gdhA, Glutamate dehydrogenase, Cupriavidus metallidurans

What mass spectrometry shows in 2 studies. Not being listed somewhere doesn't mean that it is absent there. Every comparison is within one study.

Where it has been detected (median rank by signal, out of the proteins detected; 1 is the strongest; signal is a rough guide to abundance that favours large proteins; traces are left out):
cultured cells	#170 of 1900 (2 studies, 160 to 180)

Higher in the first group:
copper (5 days) vs untreated, in Cupriavidus metallidurans CH34 cells in mineral water: 2.4-fold (n=3)
copper ions (2 days) vs untreated, in Cupriavidus metallidurans CH34 cells in mineral water: 2.7-fold (n=3)
copper ions (3 days) vs untreated, in Cupriavidus metallidurans CH34 cells in mineral water: 2.4-fold (n=3)
copper ions (4 days) vs untreated, in Cupriavidus metallidurans CH34 cells in mineral water: 2.4-fold (n=3)